== Zea mays 3-hydroxyisobutyryl-CoA hydrolase (LOC100283469) [B4FIT7] ==

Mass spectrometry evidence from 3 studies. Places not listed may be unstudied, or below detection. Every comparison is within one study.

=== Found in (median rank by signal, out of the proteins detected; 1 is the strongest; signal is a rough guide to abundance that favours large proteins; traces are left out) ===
root — #410 of 2200 (3 studies, 150 to 2900)

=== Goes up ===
live vs autoclaved Andropogon inoculum, both under drought — roots of greenhouse-grown maize plants inoculated with Andropogon virginicus soil rhizobiota — 3.7-fold (n=3)
live vs autoclaved Andropogon inoculum, both under ambient moisture — roots of greenhouse-grown maize plants inoculated with Andropogon virginicus soil rhizobiota — 3.3-fold (n=3)

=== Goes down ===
PEG osmotic stress vs control in sensitive line — roots of popcorn maize seedlings of the osmotic-sensitive inbred line 1877-3 — 2.9-fold (n=3)